Cupriavidus necator cbbTC – Transketolase, chromosomal

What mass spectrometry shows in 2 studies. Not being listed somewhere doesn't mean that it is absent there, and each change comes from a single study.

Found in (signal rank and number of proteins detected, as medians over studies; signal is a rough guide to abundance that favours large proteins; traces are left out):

cultured cells	no. 220 of 3100 (2 studies, 15 to 430)

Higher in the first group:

dilution rate 0.25 per h vs 0.05 per h, both fructose-limited, in Cupriavidus necator H16 cells from substrate-limited chemostats: 3.4× (n=4)
dilution rate 0.25 per h vs 0.05 per h, both formate-limited, in Cupriavidus necator H16 cells from substrate-limited chemostats: 2.8× (n=4)

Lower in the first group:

5% CO2 vs 0.05% CO2, in Cupriavidus necator H16 strain 2071 autotrophic cultures: 5.5× (n=3)